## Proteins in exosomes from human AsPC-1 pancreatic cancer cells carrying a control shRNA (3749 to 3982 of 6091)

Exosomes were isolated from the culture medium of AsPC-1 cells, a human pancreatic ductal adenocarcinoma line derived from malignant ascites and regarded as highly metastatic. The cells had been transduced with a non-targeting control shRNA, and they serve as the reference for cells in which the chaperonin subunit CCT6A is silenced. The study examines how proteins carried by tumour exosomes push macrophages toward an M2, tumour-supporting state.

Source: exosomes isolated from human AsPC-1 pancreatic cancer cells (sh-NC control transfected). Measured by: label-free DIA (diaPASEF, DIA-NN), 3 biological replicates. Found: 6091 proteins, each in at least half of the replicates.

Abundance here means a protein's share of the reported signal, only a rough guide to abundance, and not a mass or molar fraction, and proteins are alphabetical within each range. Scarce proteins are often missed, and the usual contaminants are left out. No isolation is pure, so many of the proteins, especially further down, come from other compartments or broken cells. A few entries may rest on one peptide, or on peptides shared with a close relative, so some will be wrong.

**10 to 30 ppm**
NADH-cytochrome b5 reductase 3 (A0A087WZB1); ATP-binding cassette sub-family G member 1 (ABCG1); Broad substrate specificity ATP-binding cassette transporter ABCG2 (ABCG2); Acyl-coenzyme A thioesterase 11 (ACOT11); Alpha-adducin (ADD1); 1-acyl-sn-glycerol-3-phosphate acyltransferase beta (AGPAT2); Axin interactor, dorsalization-associated protein (AIDA); Adenylate kinase 4, mitochondrial (AK4); Adenylate kinase isoenzyme 6 (AK6); Polyunsaturated fatty acid 5-lipoxygenase (ALOX5); Ankyrin repeat and SAM domain-containing protein 1A (ANKS1A); DNA dC->dU-editing enzyme APOBEC-3C (APOBEC3C); Rho guanine nucleotide exchange factor 11 (ARHGEF11); Rho guanine nucleotide exchange factor 12 (ARHGEF12).
ADP-ribosylation factor-like protein 15 (ARL15); PRA1 family protein 3 (ARL6IP5); Phospholipid-transporting ATPase IF (ATP11B); ATP synthase F(0) complex subunit g, mitochondrial (ATP5MG); Basal cell adhesion molecule (BCAM); BCL2/adenovirus E1B 19 kDa protein-interacting protein 2 (BNIP2); C2 domain-containing protein 5 (C2CD5); Carbonic anhydrase 3 (CA3); Voltage-dependent calcium channel subunit alpha-2/delta-1 (CACNA2D1); Protein CASC3 (CASC3); Peripheral plasma membrane protein CASK (CASK); Caspase-1 (CASP1); Caspase-8 (CASP8); Girdin (CCDC88A).
Cyclin-L1 (CCNL1); CMRF35-like molecule 8 (CD300A); CEA cell adhesion molecule 5 (CEACAM5); Putative inactive carboxylesterase 4 (CES1P1); Serine/threonine-protein kinase Chk2 (CHEK2); Charged multivesicular body protein 7 (CHMP7); Carbohydrate sulfotransferase 11 (CHST11); Cartilage intermediate layer protein 2 (CILP2); CCR4-NOT transcription complex subunit 3 (CNOT3); Bifunctional coenzyme A synthase (COASY); Conserved oligomeric Golgi complex subunit 5 (COG5); Coronin-2A (CORO2A); Carnitine O-palmitoyltransferase 1, liver isoform (CPT1A); Cullin-4B (CUL4B).
Cytochrome b5 reductase 4 (CYB5R4); Diacylglycerol lipase-beta (DAGLB); Dynein axonemal assembly factor 10 (DNAAF10); DnaJ homolog subfamily B member 2 (DNAJB2); Dedicator of cytokinesis protein 9 (DOCK9); DNA damage-regulated autophagy modulator protein 2 (DRAM2); E3 ubiquitin-protein ligase DTX3L (DTX3L); Dual specificity protein phosphatase 22 (DUSP22); Dynein light chain roadblock-type 1 (DYNLRB1); Endonuclease/exonuclease/phosphatase family domain-containing protein 1 (EEPD1); Eukaryotic translation initiation factor 4B (EIF4B); ER membrane protein complex subunit 1 (EMC1); Endoplasmic reticulum-Golgi intermediate compartment protein 3 (ERGIC3); Envoplakin (EVPL).
Fasciculation and elongation protein zeta-2 (FEZ2); Fibrinogen-like protein 1 (FGL1); Four and a half LIM domains protein 3 (FHL3); Peptidyl-prolyl cis-trans isomerase FKBP9 (FKBP9); Protein farnesyltransferase subunit beta (FNTB); Galactose-1-phosphate uridylyltransferase (GALT); Ribosome-releasing factor 2, mitochondrial (GFM2); PDZ domain-containing protein GIPC2 (GIPC2); G-patch domain and KOW motifs-containing protein (GPKOW); G protein-coupled receptor kinase 6 (GRK6); Maleylacetoacetate isomerase (GSTZ1); Guanylate kinase (GUK1); Heme-binding protein 1 (HEBP1); Hydroxymethylglutaryl-CoA lyase, mitochondrial (HMGCL).
Homer protein homolog 3 (HOMER3); 4-hydroxyphenylpyruvate dioxygenase (HPD); Heparan sulfate glucosamine 3-O-sulfotransferase 4 (HS3ST4); Indoleamine 2,3-dioxygenase 1 (IDO1); Interferon-induced 35 kDa protein (IFI35); Interleukin-18 (IL18); Chromatin-remodeling ATPase INO80 (INO80); Pre-mRNA-splicing factor ISY1 homolog (ISY1); Inositol-tetrakisphosphate 1-kinase (ITPK1); Inositol 1,4,5-trisphosphate-gated calcium channel ITPR2 (ITPR2); Protein JTB (JTB); Kelch repeat and BTB domain-containing protein 4 (KBTBD4); Lysine-specific demethylase 4A (KDM4A); Kinesin-like protein KIF11 (KIF11).
Importin subunit alpha-4 (KPNA3); Importin subunit alpha-8 (KPNA7); Kinectin (KTN1); Serine/threonine-protein kinase LATS1 (LATS1); Protein lin-7 homolog A (LIN7A); Hormone-sensitive lipase (LIPE); Lamin-B2 (LMNB2); Protein LZIC (LZIC); ADP-ribose glycohydrolase MACROD1 (MACROD1); Mitotic spindle assembly checkpoint protein MAD2A (MAD2L1); Dolichyl-diphosphooligosaccharide--protein glycosyltransferase subunit MAGT1 (MAGT1); MAP kinase-activated protein kinase 5 (MAPKAPK5); MAP/microtubule affinity-regulating kinase 3 (MARK3); Mannose-binding protein C (MBL2).
Mediator of RNA polymerase II transcription subunit 23 (MED23); tRNA (guanine-N(7)-)-methyltransferase (METTL1); Microfibrillar-associated protein 3-like (MFAP3L); Protein MIX23 (MIX23); MMS19 nucleotide excision repair protein homolog (MMS19); Methylmalonyl-CoA mutase, mitochondrial (MMUT); C-type mannose receptor 2 (MRC2); Methylthioribose-1-phosphate isomerase (MRI1); Large ribosomal subunit protein uL15m (MRPL15); Large ribosomal subunit protein mL43 (MRPL43); Small ribosomal subunit protein mS27 (MRPS27); Phosphatidylinositol-3,5-bisphosphate 3-phosphatase MTMR6 (MTMR6); Metaxin-1 (MTX1); Mucin-16 (MUC16).
Myosin-10 (MYH10); Neuron navigator 1 (NAV1); NBAS subunit of NRZ tethering complex (NBAS); Nibrin (NBN); Neurochondrin (NCDN); Cytoplasmic protein NCK2 (NCK2); Serine/threonine-protein kinase Nek1 (NEK1); Nuclear transcription factor Y subunit gamma (NFYC); Neuroguidin (NGDN); NHL repeat-containing protein 2 (NHLRC2); Nipped-B-like protein (NIPBL); Nucleoplasmin-3 (NPM3); Nuclear receptor 2C2-associated protein (NR2C2AP); Nuclear receptor-binding factor 2 (NRBF2).
Cytosolic 5'-nucleotidase 3A (NT5C3A); Cancer-related nucleoside-triphosphatase (NTPCR); Diphosphoinositol polyphosphate phosphohydrolase 1 (NUDT3); Nuclear pore complex protein Nup160 (NUP160); Nuclear pore complex protein Nup214 (NUP214); Nucleoporin NUP35 (NUP35); Nucleoporin Nup43 (NUP43); Proteasomal ATPase-associated factor 1 (PAAF1); PALM2-AKAP2 fusion protein (PALM2AKAP2); Palmdelphin (PALMD); Programmed cell death protein 4 (PDCD4); PDZ and LIM domain protein 2 (PDLIM2); PDZ and LIM domain protein 4 (PDLIM4); 6-phosphofructo-2-kinase/fructose-2,6-bisphosphatase 2 (PFKFB2).
Pleckstrin homology-like domain family A member 3 (PHLDA3); PIH1 domain-containing protein 1 (PIH1D1); Phosphoinositide 3-kinase adapter protein 1 (PIK3AP1); Phosphatidylinositol 4,5-bisphosphate 3-kinase catalytic subunit gamma isoform (PIK3CG); Pyruvate kinase PKLR (PKLR); Arginine/serine-rich protein PNISR (PNISR); DNA polymerase delta subunit 2 (POLD2); DNA-directed RNA polymerase II subunit RPB9 (POLR2I); Peptidyl-prolyl cis-trans isomerase-like 3 (PPIL3); DNA primase large subunit (PRIM2); cAMP-dependent protein kinase type II-beta regulatory subunit (PRKAR2B); Interferon-inducible double-stranded RNA-dependent protein kinase activator A (PRKRA); Protein PRRC2A (PRRC2A); Presenilin-1 (PSEN1).
Proline-serine-threonine phosphatase-interacting protein 2 (PSTPIP2); Prostaglandin E synthase 2 (PTGES2); Rac GTPase-activating protein 1 (RACGAP1); Reticulocalbin-2 (RCN2); Retinol dehydrogenase 10 (RDH10); Retinol dehydrogenase 14 (RDH14); Proto-oncogene c-Rel (REL); Proto-oncogene tyrosine-protein kinase receptor Ret (RET); Replication factor C subunit 5 (RFC5); Regulator of MON1-CCZ1 complex (RMC1); E3 ubiquitin-protein transferase RMND5A (RMND5A); Eosinophil cationic protein (RNASE3); mRNA-capping enzyme (RNGTT); Ribosome production factor 1 (RPF1).
Regulatory-associated protein of mTOR (RPTOR); Ras-related protein R-Ras (RRAS); Lysine-specific demethylase 9 (RSBN1); Protein S100-A13 (S100A13); Histone deacetylase complex subunit SAP30 (SAP30); Myotubularin-related protein 5 (SBF1); Histone-lysine N-methyltransferase SETD2 (SETD2); SH3KBP1-binding protein 1 (SHKBP1); Shootin-1 (SHTN1); NAD-dependent protein deacylase sirtuin-6 (SIRT6); Solute carrier family 12 member 2 (SLC12A2); ADP/ATP translocase 1 (SLC25A4); Long-chain fatty acid transport protein 4 (SLC27A4); Solute carrier family 35 member F6 (SLC35F6).
Structural maintenance of chromosomes protein 5 (SMC5); Nonsense-mediated mRNA decay factor SMG9 (SMG9); Survival of motor neuron-related-splicing factor 30 (SMNDC1); E3 ubiquitin-protein ligase SMURF1 (SMURF1); Spindlin-1 (SPIN1); Squalene monooxygenase (SQLE); SRSF protein kinase 2 (SRPK2); Sulfiredoxin-1 (SRXN1); Protein SSXT (SS18); Translocon-associated protein subunit gamma (SSR3); Signal transducer and activator of transcription 2 (STAT2); Stromal interaction molecule 1 (STIM1); Syntaxin-5 (STX5); Syntaxin-binding protein 1 (STXBP1).
Sin3 histone deacetylase corepressor complex component SDS3 (SUDS3); Tubulin-specific chaperone C (TBCC); Tubulin-specific chaperone E (TBCE); Transducin-like enhancer protein 3 (TLE3); Talin-2 (TLN2); Translation machinery-associated protein 16 (TMA16); Transmembrane and coiled-coil domain protein 3 (TMCC3); Voltage-gated monoatomic cation channel TMEM109 (TMEM109); Mechanosensitive cation channel TMEM63A (TMEM63A); Transmembrane protein 87A (TMEM87A); Thiol S-methyltransferase TMT1A (TMT1A); Tumor necrosis factor alpha-induced protein 2 (TNFAIP2); Torsin-1B (TOR1B); Trophoblast glycoprotein (TPBG).
EKC/KEOPS complex subunit TPRKB (TPRKB); E3 ubiquitin-protein ligase TRIM33 (TRIM33); Pachytene checkpoint protein 2 homolog (TRIP13); tRNA (uracil-5-)-methyltransferase homolog A (TRMT2A); tRNA (adenine(58)-N(1))-methyltransferase, mitochondrial (TRMT61B); CCA tRNA nucleotidyltransferase 1, mitochondrial (TRNT1); TSC22 domain family protein 1 (TSC22D1); Tubulin alpha-3C chain (TUBA3C); Gamma-tubulin complex component 3 (TUBGCP3); Ubiquitin-associated protein 2 (UBAP2); Ubiquitin-conjugating enzyme E2 variant 3 (UEVLD); UV radiation resistance-associated gene protein (UVRAG); Protein N-lysine methyltransferase METTL21D (VCPKMT); Vascular endothelial growth factor A, long form (VEGFA).
Vacuolar ATPase assembly protein VMA22 (VMA22); Vacuolar protein sorting-associated protein 33B (VPS33B); WD repeat-containing protein 18 (WDR18); WD and tetratricopeptide repeats protein 1 (WDTC1); DNA repair protein XRCC1 (XRCC1); Zinc finger CCCH domain-containing protein 7A (ZC3H7A); MYND-type zinc finger-containing chromatin reader ZMYND8 (ZMYND8); Zinc finger protein 280C (ZNF280C); Zinc finger protein 512 (ZNF512); Zinc finger protein 800 (ZNF800).